**Small-molecule profile of pig liver after saline infusion**

Pigs fitted with a vascular catheter received a saline infusion as controls in a sepsis model. Liver was harvested 18 hours later, flash frozen and analysed by untargeted gas chromatography–mass spectrometry after methoximation and trimethylsilyl derivatization. This method covers sugars, organic acids, amino acids, free fatty acids and sterols.

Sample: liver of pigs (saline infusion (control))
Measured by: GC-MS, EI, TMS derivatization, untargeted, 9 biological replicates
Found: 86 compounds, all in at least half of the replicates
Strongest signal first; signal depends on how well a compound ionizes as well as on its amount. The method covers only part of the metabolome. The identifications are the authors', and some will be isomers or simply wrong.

1. Cholesterol
2. Stearic acid
3. Phosphoric acid
4. Hexose
5. Glycerol 3-phosphate
6. Palmitic acid
7. Glutamic acid
8. 2-Aminoadipic acid
9. Aspartic acid
10. Glycerol
11. Serine
12. Inosine
13. Linoleic acid
14. Oleic acid
15. Alanine
16. Glutamine
17. Urea
18. Ribulose 5-phosphate
19. Malic acid
20. Methylphosphate
21. Leucine
22. Spermidine
23. Dehydroascorbic acid
24. Threonine
25. Succinic acid
26. Arachidonic acid or Eicosapentaenoic acid
27. Proline
28. Ornithine
29. Sugar acid
30. Benzoic acid
31. AMP
32. Gentisic acid
33. Lysine
34. Valine
35. Phenylalanine
36. Leucine or Isoleucine
37. Hypotaurine
38. N-Methylalanine or 2-Aminobutyric acid or N-Ethylglycine
39. Myristic acid or Pentadecanol
40. Methylglutamic acid
41. Hydroxyproline
42. 2-Hydroxypyridine
43. Pentitols
44. Tyrosine
45. 3-Hydroxybutyric acid
46. Histidine
47. Putrescine
48. Nicotinamide
49. Fumaric acid
50. Adenine
51. Aldopentose
52. Cysteinesulfinic acid
53. Adenosine
54. Uric acid
55. Hippuric acid
56. Glycerol 2-phosphate
57. 2-Hydroxybutyric acid
58. Fructose 6-phosphate
59. Docosahexaenoic acid
60. Inositol 2-phosphate
61. Palmitoleic acid
62. Glyceric acid
63. Maltotriose
64. 6-Methyluracil
65. Glycolic acid
66. Guanosine
67. UMP
68. IMP
69. Xanthine
70. Dehydroalanine
71. FA 9:0
72. Thymine
73. Fructose
74. Sarcosine
75. Pantothenic acid
76. 3-Phosphoglyceric acid
77. MG 18:1
78. Guanine
79. MG 14:0
80. Decanoic acid
81. Maleic acid
82. Methylthioadenosine
83. Ketopentose 5-phosphate
84. 3-Methylcatechol or 4-Methylcatechol
85. Cystine
86. 3,4-Dihydroxymandelic acid

Cholesterol and the free fatty acids stearic, palmitic, linoleic and oleic acid rank high, as do glycerol 3-phosphate and glutamic acid. Urea and ornithine represent the urea cycle, and 2-aminoadipic acid is an intermediate of lysine breakdown in the liver. Signal strength depends on how well each compound derivatizes and ionizes, so comparisons between different compounds are approximate.